rimP, Ribosome maturation factor RimP, Bordetella pertussis [Q7VYR4]

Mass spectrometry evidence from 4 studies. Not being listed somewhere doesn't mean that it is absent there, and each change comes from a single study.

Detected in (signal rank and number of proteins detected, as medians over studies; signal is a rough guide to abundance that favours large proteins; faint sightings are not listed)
cultured cells: #530 of 1500 (3 studies, 410 to 610)

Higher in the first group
Bordetella pertussis Tohama I cultured in Steiner-Scholte medium | hfq deletion vs wild type, both in iron-depleted medium | 4.6× (n=4)
Bordetella pertussis Tohama I cultured in Steiner-Scholte medium | iron-depleted vs iron-replete medium, hfq mutant | 3.6× (n=4)